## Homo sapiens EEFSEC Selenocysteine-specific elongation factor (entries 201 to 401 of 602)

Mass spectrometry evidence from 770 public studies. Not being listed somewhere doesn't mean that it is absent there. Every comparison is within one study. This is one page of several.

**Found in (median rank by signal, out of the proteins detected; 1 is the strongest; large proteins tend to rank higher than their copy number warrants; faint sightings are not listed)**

• hESC-derived organoids; #2700 of 7200 (1 study)
• adrenal gland; #2600 of 6900 (2 studies, 2100 to 3200)
• iPSC-derived neuronal cells; #2800 of 7600 (1 study)
• 451Lu cells; #2000 of 4000 (1 study)
• cartilage chondrocytes; #1800 of 3100 (1 study)
• exocrine pancreas; #2400 of 5800 (2 studies, 2400 to 2500)
• right atrium; #2300 of 5200 (2 studies, 2100 to 2600)
• cultured breast cell line; #2700 of 6900 (1 study)
• brain; #2400 of 5700 (2 studies, 2300 to 2600)
• induced regulatory T cells; #1900 of 3500 (1 study)
• HFFF-TERT fibroblasts; #2700 of 6900 (2 studies, 2100 to 3300)
• MRC-5 cells (Homo sapiens with Simian adenovirus Y25 with Severe acute respiratory syndrome coronavirus 2); #2500 of 5900 (1 study)
• activated CD4+ T cells; #1900 of 3400 (1 study)
• NCI-H929 cells; #3000 of 8500 (1 study)
• foreskin fibroblasts; #2800 of 7200 (1 study)
• T cells; #2300 of 4800 (4 studies, 2000 to 2800)
• HFFF-TERT fibroblasts (Homo sapiens with Vaccinia virus); #2700 of 6900 (2 studies, 2200 to 3300)
• soleus muscle; #2200 of 4700 (2 studies, 2000 to 2500)
• conventional CD4+ T cells; #1800 of 3000 (1 study)
• iPSC-derived cardiomyocytes; #2600 of 6400 (4 studies, 1600 to 5100)
• skin tumor; #2700 of 6500 (1 study)
• HT-29 cells; #3000 of 8300 (4 studies, 2300 to 3600)
• SUM159PT cells; #2500 of 5600 (4 studies, 2100 to 3400)
• Caco-2 cells (Homo sapiens with Severe acute respiratory syndrome coronavirus 2); #2800 of 7400 (1 study)
• pleura; #2500 of 5500 (1 study)
• neurons; #2500 of 5800 (1 study)
• MIA PaCa-2 cells; #2600 of 6100 (8 studies, middle half 2200 to 3100)
• RPMI-8226 cells; #2600 of 6200 (2 studies, 2400 to 2800)
• granulosa cells; #2300 of 4600 (2 studies, 2000 to 2500)
• NCI-H1568 cells; #2800 of 7200 (1 study)
• AML cells; #2600 of 5800 (4 studies, 1800 to 3400)
• iPSC-derived neural cells; #3100 of 8300 (1 study)
• lung tumor; #2700 of 6600 (3 studies, 1700 to 2900)
• medulloblastoma; #3000 of 7700 (2 studies, 2600 to 3300)
• HCC1937 cells; #2100 of 4100 (1 study)
• 1BR3-hTERT cells; #2900 of 7400 (1 study)
• retinal pigment epithelium; #2900 of 7100 (1 study)
• renal proximal tubular epithelial cells (Homo sapiens with BK polyomavirus); #2900 of 7500 (1 study)
• PNT1A cells; #2500 of 5300 (1 study)
• HMy2.C1R cells; #3000 of 7700 (1 study)
• SEM cells; #3100 of 8100 (1 study)
• SK-N-BE(2)-C cells; #2300 of 4700 (1 study)
• HPNE cells; #2400 of 4900 (1 study)
• PC-3 cells; #2800 of 6600 (8 studies, middle half 2500 to 3500)
• HLE-B3 cells; #2300 of 4600 (1 study)
• double-positive cells; #2600 of 5800 (1 study)
• mesenchymal stem cells; #2900 of 7200 (2 studies, 2300 to 3500)
• KGN cells; #2300 of 4600 (2 studies, 1800 to 2800)
• MCF10A cells; #2900 of 7300 (4 studies, 2300 to 3500)
• skin; #2300 of 4700 (5 studies, 2100 to 3100)
• metastatic pancreatic ductal adenocarcinoma tumor; #2900 of 7000 (1 study)
• SNU-C5 cells (Homo sapiens with Escherichia coli); #3300 of 9100 (1 study)
• left ventricle; #2600 of 5600 (4 studies, 1900 to 3400)
• VCaP cells; #2900 of 7100 (1 study)
• AML blasts; #2600 of 5800 (2 studies, 2300 to 2900)
• A549 cells (Homo sapiens with Simian adenovirus Y25 with Severe acute respiratory syndrome coronavirus 2); #2800 of 6400 (1 study)
• perirhinal cortex; #2400 of 4900 (1 study)
• midbrain organoids; #2700 of 6300 (1 study)
• ventricular zone; #1800 of 2600 (1 study)
• glioblastoma tumor; #1900 of 3100 (1 study)
• NCI-H1975 cells; #2600 of 5500 (2 studies, 2000 to 3200)
• colon goblet cells; #2900 of 6800 (1 study)
• cardiac microtissue; #2000 of 3300 (1 study)
• SW480 cells; #2900 of 6900 (7 studies, 1800 to 4300)
• bone marrow plasma cells; #2400 of 4900 (2 studies, 2300 to 2600)
• embryonic stem cells; #3100 of 8100 (4 studies, 2800 to 4400)
• RT-112 cells; #1800 of 2600 (1 study)
• NCI-H292 cells; #2700 of 6000 (1 study)
• Ramos cells; #2600 of 5500 (4 studies, 1800 to 3000)
• PANC-1 cells; #3000 of 7200 (4 studies, 2300 to 3700)
• hematopoietic stem cells; #2100 of 3500 (1 study)
• MOLT-4 cells; #2600 of 5600 (2 studies, 2300 to 3000)
• giant cell tumor of bone cells; #2900 of 7000 (1 study)
• A673 cells; #2700 of 5900 (2 studies, 2500 to 2900)
• MV4-11 cells; #3000 of 7000 (4 studies, 2100 to 3100)
• A549 cells (Homo sapiens with Influenza B virus); #2600 of 5300 (1 study)
• adipose tissue mast cells; #1900 of 3000 (1 study)
• patient-derived glioblastoma cells; #2300 of 4100 (1 study)
• BxPC-3 cells; #2100 of 3400 (2 studies, 2000 to 2100)
• thymus; #2000 of 3100 (1 study)
• luminal progenitor cells; #2700 of 5800 (1 study)
• tonsil; #2500 of 5000 (1 study)
• bone marrow stromal stem cells; #2200 of 3700 (1 study)
• transplanted colon organoids; #2900 of 6700 (1 study)
• Capan-2 cells; #2500 of 4900 (1 study)
• pluripotent stem cell-derived neurons; #2300 of 4100 (1 study)
• renal proximal tubular epithelial cells; #3100 of 7500 (1 study)
• MRC-5 cells; #2800 of 5900 (1 study)
• regulatory T cells; #2000 of 3100 (1 study)
• HepG2 cells; #3100 of 7200 (15 studies, middle half 2600 to 3400)
• iPSC-derived macrophages; #3100 of 7200 (2 studies, 2700 to 3500)
• Huh7 cells; #3100 of 7500 (8 studies, middle half 2500 to 3800)
• keratinocytes; #2300 of 4000 (2 studies, 1900 to 2700)
• GP2d cells; #2900 of 6200 (1 study)
• N/TERT keratinocytes; #2500 of 4700 (1 study)
• endothelial cells; #2400 of 4300 (1 study)
• THP-1 cells (Homo sapiens with Semliki Forest virus); #2600 of 4900 (1 study)
• myotubes; #2500 of 4800 (1 study)
• MCF7-TR cells; #2000 of 3100 (1 study)
• Ewing sarcoma cells; #3100 of 7300 (1 study)
• head and neck squamous cell carcinoma tumor; #3500 of 9200 (1 study)
• primary hepatocytes; #2700 of 5400 (2 studies, 2600 to 2800)
• medulloblastoma tumor; #3300 of 8300 (1 study)
• lung; #2800 of 5800 (5 studies, 2100 to 3500)
• iPSC-derived podocytes; #2100 of 3400 (1 study)
• JJN-3 cells; #3400 of 8400 (1 study)
• mammary xenograft tumor (Homo sapiens with Mus musculus); #3300 of 8100 (1 study)
• MEL202 R625G-DEG cells; #3300 of 7900 (1 study)
• LOUCY cells; #2200 of 3600 (1 study)
• breast tumor; #2700 of 5400 (2 studies, 2500 to 2900)
• Expi293F cells; #2100 of 3400 (1 study)
• SW480 and SW620 cells; #2200 of 3700 (1 study)
• DLD-1 cells; #3000 of 6600 (5 studies, 1400 to 4900)
• OCI-AML2 cells; #2900 of 6100 (1 study)
• left atrium; #2700 of 5300 (1 study)
• HPAC cells; #2900 of 6100 (1 study)
• neuroepithelial stem cells; #2100 of 3200 (1 study)
• colon mucosa; #2500 of 4600 (2 studies, 2200 to 2800)
• SCC13 cells; #2500 of 4400 (1 study)
• A431/CCKBR cells; #2200 of 3500 (1 study)
• THP-1 cells; #2900 of 6100 (10 studies, middle half 2300 to 3100)
• osteosarcoma cells; #3100 of 7100 (1 study)
• colon; #2800 of 5600 (2 studies, 2600 to 3000)
• spleen; #2100 of 3200 (1 study)
• DAOY cells; #2900 of 5900 (2 studies, 2600 to 3100)
• SNU-423 cells; #3000 of 6600 (1 study)
• NIH:OVCAR-3 cells; #2600 of 4900 (1 study)
• OKF6/TERT1 cells; #2400 of 4100 (1 study)
• coronary artery smooth muscle cells; #2400 of 4000 (1 study)
• heart; #2500 of 4300 (2 studies, 2300 to 2600)
• induced hepatocytes; #2900 of 5900 (1 study)
• EA.hy926 cells; #3300 of 7900 (2 studies, 2900 to 3800)
• tumor; #3000 of 6200 (1 study)
• skin fibroblasts; #2500 of 4400 (3 studies, 2400 to 4200)
• SW1463 cells; #3500 of 8600 (1 study)
• dentate gyrus; #2600 of 4900 (1 study)
• pancreatic islets; #2600 of 4700 (3 studies, 2200 to 3600)
• articular chondrocytes; #3200 of 7200 (1 study)
• iPSC-derived neurons; #3100 of 6900 (5 studies, 2500 to 3900)
• CD3+ T cells; #2100 of 3100 (1 study)
• HEK293T cells; #2900 of 5700 (31 studies, middle half 2400 to 3600)
• BLM cells; #3400 of 7700 (1 study)
• WaGa cells (Homo sapiens with Merkel cell polyomavirus); #2500 of 4200 (1 study)
• neural stem cells; #3500 of 8400 (2 studies, 3200 to 3800)
• Hep3B2.1-7 cells; #3100 of 6600 (1 study)
• olfactory mucosa; #2200 of 3300 (1 study)
• endometrium; #2400 of 4000 (1 study)
• hepatocyte spheroids; #2200 of 3400 (2 studies, 2000 to 2500)
• Hs 578T cells; #2900 of 5600 (2 studies, 2500 to 3300)
• OV81.2 cells; #3300 of 7200 (1 study)
• cerebral organoids; #3100 of 6500 (4 studies, 2500 to 3500)
• KARPAS-45 cells; #2200 of 3400 (1 study)
• glioblastoma cells; #3300 of 7200 (3 studies, 2200 to 3900)
• brain endothelial cells; #3600 of 8500 (1 study)
• liver spheroids; #3000 of 5900 (1 study)
• monocyte-derived macrophages; #3000 of 5700 (4 studies, 2200 to 3800)
• craniopharyngioma; #2400 of 3600 (1 study)
• MDA-MB-231-LM2 cells; #2900 of 5600 (1 study)
• low-grade serous ovarian carcinoma cell lines; #2900 of 5500 (1 study)
• UPMD2 cells; #2200 of 3200 (1 study)
• ALL-SIL cells; #2300 of 3300 (1 study)
• pancreatic cancer cells; #3300 of 7000 (2 studies, 3100 to 3500)
• HEK293 cells; #3300 of 7100 (32 studies, middle half 2700 to 3800)
• entorhinal cortex; #2700 of 4800 (1 study)
• SNU-C5 cells; #3500 of 8000 (1 study)
• MKL-1 cells (Homo sapiens with Merkel cell polyomavirus); #2500 of 3900 (1 study)
• KM12C cells; #3300 of 6800 (1 study)
• KBM-7 cells; #3400 of 7500 (1 study)
• Caco-2 cells; #2800 of 4900 (4 studies, 2000 to 3000)
• OVSAHO cells; #2800 of 5000 (1 study)
• KM12SM cells; #3300 of 6700 (1 study)
• OVCAR-8 cells; #3200 of 6300 (2 studies, 2600 to 3800)
• umbilical vein endothelial cells; #3100 of 5900 (3 studies, 2800 to 3500)
• HSB-2 cells; #2300 of 3300 (1 study)
• EBC-1 cells; #3400 of 7100 (1 study)
• QBI-293 cells; #3400 of 7000 (1 study)
• liver endothelial cells; #3700 of 8400 (1 study)
• DKFZ-BT66 cells; #3100 of 5700 (1 study)
• HEK293 Flp-In cells; #3700 of 8400 (1 study)
• iPSC-derived midbrain dopaminergic neurons; #3300 of 6800 (2 studies, 2800 to 3800)
• NBL-S cells; #2500 of 3900 (1 study)
• aortic endothelial cells; #3800 of 8600 (1 study)
• SW1990 cells; #3400 of 7000 (1 study)
• SK-MEL-239 cells; #2800 of 4700 (1 study)
• neural progenitor cells; #3500 of 7300 (3 studies, 2600 to 3500)
• SW620 cells; #3400 of 6800 (3 studies, 2700 to 3500)
• urothelial tumoroids; #2500 of 3800 (1 study)
• LP-1 cells; #3700 of 8100 (1 study)
• liver metastasis; #3400 of 7000 (1 study)
• UM-UC-3 cells; #2900 of 5200 (1 study)
• interventricular septum; #3000 of 5400 (1 study)
• skeletal muscle; #2800 of 4700 (3 studies, 1000 to 3000)
• skull; #2900 of 5100 (1 study)
• OCI-AML3 cells; #2700 of 4300 (3 studies, 2600 to 2800)
• blood outgrowth endothelial cells; #3800 of 8300 (1 study)
• CD4+ T cells; #3600 of 7700 (2 studies, 2900 to 4300)
• oral squamous cell carcinoma; #2800 of 4600 (1 study)
• ovarian clear cell carcinoma cells; #3200 of 6100 (1 study)
• peripheral blood AML blasts; #3100 of 5500 (1 study)
• thoracic aorta; #3400 of 6800 (1 study)
• honeycomb cyst airway; #2500 of 3500 (1 study)